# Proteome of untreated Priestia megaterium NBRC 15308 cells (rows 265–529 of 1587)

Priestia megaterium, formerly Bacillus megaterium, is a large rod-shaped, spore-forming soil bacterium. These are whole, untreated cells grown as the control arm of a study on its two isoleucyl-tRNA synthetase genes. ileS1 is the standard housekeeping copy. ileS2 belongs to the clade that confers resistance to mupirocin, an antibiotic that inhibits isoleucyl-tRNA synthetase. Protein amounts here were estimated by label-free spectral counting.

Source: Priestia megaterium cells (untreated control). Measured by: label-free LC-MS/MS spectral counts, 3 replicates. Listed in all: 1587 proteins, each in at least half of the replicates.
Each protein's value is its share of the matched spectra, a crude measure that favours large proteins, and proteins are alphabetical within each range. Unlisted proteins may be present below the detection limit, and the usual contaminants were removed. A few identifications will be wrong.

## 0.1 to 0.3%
accA (Acetyl-coenzyme A carboxylase carboxyl transferase subunit alpha); BG04_1060 (Insulinase family protein); BG04_3750 (Small GTP-binding domain protein); BG04_4795 (2-oxoglutarate reductase); BG04_5067 (Cobalamin biosynthesis protein CbiG); BG04_5086 (DUF1641 domain-containing protein); BG04_5160 (Oxidoreductase); BG04_5905 (Methyl-accepting chemotaxis (MCP) signaling domain protein); fabD (Malonyl CoA-acyl carrier protein transacylase); hemL (Glutamate-1-semialdehyde 2,1-aminomutase); murG (UDP-N-acetylglucosamine--N-acetylmuramyl-(pentapeptide) pyrophosphoryl-undecaprenol N-acetylglucosamine transferase); queA (S-adenosylmethionine:tRNA ribosyltransferase-isomerase); rluB (Pseudouridine synthase); rny (Ribonuclease Y).
rpmD (50S ribosomal protein L30); rpsI (30S ribosomal protein S9); trpS (Tryptophan--tRNA ligase).

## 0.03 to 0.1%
abrB (AbrB/MazE/SpoVT family DNA-binding domain-containing protein); accB (Biotin carboxyl carrier protein of acetyl-CoA carboxylase); accD (Acetyl-coenzyme A carboxylase carboxyl transferase subunit beta); apt (Adenine phosphoribosyltransferase); aroB (3-dehydroquinate synthase); aroE (Shikimate dehydrogenase (NADP(+))); aroK (Shikimate kinase); atpF (ATP synthase subunit b); atpG (ATP synthase gamma chain); atpH (ATP synthase subunit delta); bfmBAA (2-oxoisovalerate dehydrogenase subunit alpha); BG04_1034 (TIGR00282 family metallophosphoesterase); BG04_1043 (Insulinase family protein); BG04_1048 (BMP family ABC transporter substrate-binding protein); BG04_1087 (Chemotaxis protein CheA); BG04_1097 (Response regulator); BG04_119 (Siderophore ABC transporter substrate-binding protein); BG04_1208 (ATP-grasp domain-containing protein); BG04_1312 (Purine nucleoside phosphorylase); BG04_1351 (BrxA/BrxB family bacilliredoxin).
BG04_1355 (Dihydrolipoamide acetyltransferase component of pyruvate dehydrogenase complex); BG04_1390 (Aminopeptidase P family protein); BG04_1397 (Vitamin B12-dependent ribonucleotide reductase); BG04_1529 (GTP cyclohydrolase 1 type 2 homolog); BG04_1536 (Putative pyruvate, phosphate dikinase regulatory protein); BG04_1545 (KH domain protein); BG04_1551 (GatB/YqeY domain-containing protein); BG04_1597 (Peptidase U32 family protein); BG04_1623 ((p)ppGpp synthase); BG04_1702 (Serine-type D-Ala-D-Ala carboxypeptidase); BG04_1721 (Electron transfer flavodomain protein); BG04_1722 (Electron transfer flavodomain protein); BG04_1726 (5-methyltetrahydropteroyltriglutamate--homocysteine S-methyltransferase); BG04_1737 (M42 family metallopeptidase); BG04_1818 (UPF0354 protein BG04_1818); BG04_1821 (M42 family metallopeptidase); BG04_1864 (Carbonic anhydrase); BG04_1965 (Homoserine dehydrogenase); BG04_1966 (D-glycerate dehydrogenase); BG04_1995 (Acyl-CoA dehydrogenase).
BG04_2031 (Formate dehydrogenase subunit alpha); BG04_2114 (Bacterial regulatory s, luxR family protein); BG04_2241 (tRNA-dihydrouridine synthase); BG04_2301 (Nucleoid-associated protein BG04_2301); BG04_2352 (MazG family protein); BG04_2446 (Iron-sulfur cluster carrier protein); BG04_2510 (RNA-binding transcriptional accessory protein); BG04_2590 (Tetratricopeptide (TPR) repeat family protein); BG04_2595 (Lactonase family protein); BG04_2634 (DEAD/DEAH box helicase); BG04_2689 (DUF1811 family protein); BG04_2832 (Acryloyl-CoA reductase); BG04_2894 (Serine-type D-Ala-D-Ala carboxypeptidase); BG04_2895 (Bacterial extracellular solute-binding family protein); BG04_2934 (Exonuclease SbcCD, C subunit); BG04_2958 (S1 domain protein); BG04_2999 (ABC transporter ATP-binding protein); BG04_3039 (Putative phosphoesterase BG04_3039); BG04_3167 (ABC transporter substrate-binding protein); BG04_3206 (Aldo/keto reductase).
BG04_3362 (AcrB/AcrD/AcrF family protein); BG04_3375 (Alginate lyase family protein); BG04_3385 (Zinc ribbon domain-containing protein); BG04_3413 (Y Y Y domain protein); BG04_3430 (UDP-glucose 6-dehydrogenase); BG04_3498 (DUF45 domain-containing protein); BG04_3568 (3-ketoacyl-ACP reductase); BG04_3604 (SDR family oxidoreductase); BG04_3605 (Nitroreductase family protein); BG04_3606 (Aminotransferase); BG04_366 (ParM/StbA family protein); BG04_3733 (Class I SAM-dependent RNA methyltransferase); BG04_3740 (ATP-dependent DNA helicase); BG04_3741 (Metal-dependent carboxypeptidase); BG04_3849 (Glycine C-acetyltransferase); BG04_390 (Bacterial regulatory s, gntR family protein); BG04_4046 (HMGL-like family protein); BG04_4263 (Helix-turn-helix family protein); BG04_4288 (HEAT repeat family protein); BG04_4328 (Toxic anion resistance family protein).
BG04_4339 (Aldehyde dehydrogenase family protein); BG04_4363 (Cof-type HAD-IIB family hydrolase); BG04_437 (C40 family peptidase); BG04_4476 (Sigma-54 interaction domain protein); BG04_4515 (Nicotinate phosphoribosyltransferase); BG04_4521 (3-hydroxybutyrate dehydrogenase); BG04_4572 (TIR domain protein); BG04_4756 (Iron-containing alcohol dehydrogenase); BG04_4975 (HAD family hydrolase); BG04_5185 (Quinone oxidoreductase); BG04_5342 (Bacterial capsule synthesis PGA_cap family protein); BG04_5522 (SpoOM family protein); BG04_5540 (Peptidase); BG04_5564 (N-acetylmuramoyl-L-alanine amidase family protein); BG04_5567 (DinB family protein); BG04_5842 (Plasmid stabilization protein); BG04_5917 (Dihydrodipicolinate synthase family protein); BG04_5924 (DNA binding, excisionase family domain protein); BG04_6020 (DUF5626 domain-containing protein); BG04_775 (Sucrose-6-phosphate hydrolase).
BG04_787 (Phytoene/squalene synthase family protein); BG04_80 (Processed acidic surface protein); BG04_807 (Chemotaxis protein); BG04_945 (SpoOM family protein); bshB2 (Bacillithiol biosynthesis deacetylase BshB2); ccmA (ABC-F family ATP-binding cassette domain-containing protein); cinA (Putative competence-damage inducible protein); clpB (Chaperone protein ClpB); coaX (Type III pantothenate kinase); cobA (Uroporphyrinogen III methylase); cobB (Cobyrinate a,c-diamide synthase); cobI (Precorrin-2 C(20)-methyltransferase); cobK (Precorrin-6A reductase); cobM (Precorrin-4 C(11)-methyltransferase); codY (GTP-sensing transcriptional pleiotropic repressor CodY); cspA (Cold-shock protein); dacA (Serine-type D-Ala-D-Ala carboxypeptidase); dagK (Diacylglycerol kinase); dapA (4-hydroxy-tetrahydrodipicolinate synthase); dapB (4-hydroxy-tetrahydrodipicolinate reductase).
dapG (Aspartokinase); dat (D-alanine aminotransferase); ddl (D-alanine--D-alanine ligase); deoB (Phosphopentomutase); deoD (Purine nucleoside phosphorylase DeoD-type); dnaJ (Chaperone protein DnaJ); dnaX (DNA polymerase III subunit gamma/tau); dxr (1-deoxy-D-xylulose 5-phosphate reductoisomerase); dxs (1-deoxy-D-xylulose-5-phosphate synthase); era (GTPase Era); est (Alpha/beta fold hydrolase); fabH (3-oxoacyl-[acyl-carrier-protein] synthase 3); fabI (Enoyl-[acyl-carrier-protein] reductase); fabL (Enoyl-[acyl-carrier-protein] reductase FabL); fliN (Flagellar motor switch protein FliN); fmt (Methionyl-tRNA formyltransferase); folE (GTP cyclohydrolase 1); fsa (Probable transaldolase); ftsA (Cell division protein FtsA); galE (UDP-glucose 4-epimerase).
gcvPB (Probable glycine dehydrogenase (decarboxylating) subunit 2); glmU (Bifunctional protein GlmU); gmk (Guanylate kinase); gntK (Gluconate kinase); grpE (Protein GrpE); hemB (Delta-aminolevulinic acid dehydratase); hemE (Uroporphyrinogen decarboxylase); hemH (Coproporphyrin III ferrochelatase); hemZ (Coproporphyrinogen III oxidase); hisC (Histidinol-phosphate aminotransferase); hisS (Histidine--tRNA ligase); hprK (HPr kinase/phosphorylase); hslU (ATP-dependent protease ATPase subunit HslU); htpG (Chaperone protein HtpG); hup (DNA-binding protein HU); hutI (Imidazolonepropionase); hutU (Urocanate hydratase); hxlA (3-hexulose-6-phosphate synthase); ilvC (Ketol-acid reductoisomerase (NADP(+))); infC (Translation initiation factor IF-3).
ispF (2-C-methyl-D-erythritol 2,4-cyclodiphosphate synthase); katA (Catalase); ligA (DNA ligase); luxS (S-ribosylhomocysteine lyase); lytR (Polyisoprenyl-teichoic acid--peptidoglycan teichoic acid transferase TagU); map (Methionine aminopeptidase); minD (Cell division inhibitor MinD); mmsA (Malonate-semialdehyde dehydrogenase); mqo (Probable malate:quinone oxidoreductase); mtaB (Radical SAM methylthiotransferase, MiaB/RimO family protein); mtnN (5'-methylthioadenosine/S-adenosylhomocysteine nucleosidase); murD (UDP-N-acetylmuramoylalanine--D-glutamate ligase); murE (UDP-N-acetylmuramoyl-L-alanyl-D-glutamate--2,6-diaminopimelate ligase); murF (UDP-N-acetylmuramoyl-tripeptide--D-alanyl-D-alanine ligase); mutS (DNA mismatch repair protein MutS); mutS2 (Endonuclease MutS2); nadK (NAD kinase); namA (NADPH dehydrogenase); nrnA (Bifunctional oligoribonuclease and PAP phosphatase nrnA); nusG (Transcription termination/antitermination protein NusG).
pdxK (Bifunctional hydroxymethylpyrimidine kinase/phosphomethylpyrimidine kinase); pdxT (Pyridoxal 5'-phosphate synthase subunit PdxT); pepA (Probable cytosol aminopeptidase); pepV (Dipeptidase PepV); pfkA (ATP-dependent 6-phosphofructokinase); phaR (Polyhydroxyalkanoic acid synthase subunit PhaR); plsX (Phosphate acyltransferase); polC (DNA polymerase III PolC-type); ppc (Phosphoenolpyruvate carboxylase); prfA (Peptide chain release factor 1); prfB (Peptide chain release factor 2); prsA1 (Foldase protein PrsA); purH (Bifunctional purine biosynthesis protein PurH); purR (Pur operon repressor); pyrB (Aspartate carbamoyltransferase); pyrD (Dihydroorotate dehydrogenase); pyrE (Orotate phosphoribosyltransferase); pyrF (Orotidine 5'-phosphate decarboxylase); pyrK (Dihydroorotate dehydrogenase B (NAD(+)), electron transfer subunit); pyrR (Bifunctional protein PyrR).
qoxA (Quinol oxidase subunit 2); qoxB (Quinol oxidase polypeptide I); rapZ (Nucleotide-binding protein BG04_2053); rex (Redox-sensing transcriptional repressor Rex); ribA (Riboflavin biosynthesis protein RibBA); ribH (6,7-dimethyl-8-ribityllumazine synthase); rlmB (23S rRNA (Guanosine(2251)-2'-O)-methyltransferase RlmB); rnjB (Ribonuclease J); rnr (Ribonuclease R); rocF (Arginase); rph (Ribonuclease PH); rplI (50S ribosomal protein L9); rplR (50S ribosomal protein L18); rpmG (50S ribosomal protein L33); rpsL (30S ribosomal protein S12); rpsT (30S ribosomal protein S20); rpsU (30S ribosomal protein S21); rqcH (Rqc2 homolog RqcH); rsbRA (RsbT co-antagonist protein rsbRA); rsmA (Ribosomal RNA small subunit methyltransferase A).
rsmB (16S rRNA m5C967 methyltransferase); rsmG (Ribosomal RNA small subunit methyltransferase G); rsmH (Ribosomal RNA small subunit methyltransferase H); sdaAA (L-serine dehydratase); sdhB (Succinate dehydrogenase and fumarate reductase iron-sulfur family protein); secDF (Multifunctional fusion protein); sigA (RNA polymerase sigma factor SigA); smc (Chromosome partition protein Smc); speB (Agmatinase); spo0A (Stage 0 sporulation protein A); spo0F (Sporulation initiation phosphotransferase F); ssb (Single-stranded DNA-binding protein); sufS (Cysteine desulfurase); tgt (Queuine tRNA-ribosyltransferase); thiI (Probable tRNA sulfurtransferase); thrC (Threonine synthase); topB (DNA topoisomerase); treP (PTS system, trehalose-specific IIBC component); trmB (tRNA (guanine-N(7)-)-methyltransferase); trmE (tRNA modification GTPase MnmE).
uvrA (UvrABC system protein A); yhaM (3'-5' exoribonuclease YhaM); ykuV (Redoxin domain-containing protein); ylqF (Ribosome biogenesis GTPase A); yqeH (Ribosome biogenesis GTPase YqeH); yumC (Ferredoxin--NADP reductase); ywqD (Non-specific protein-tyrosine kinase); yycF (Response regulator transcription factor).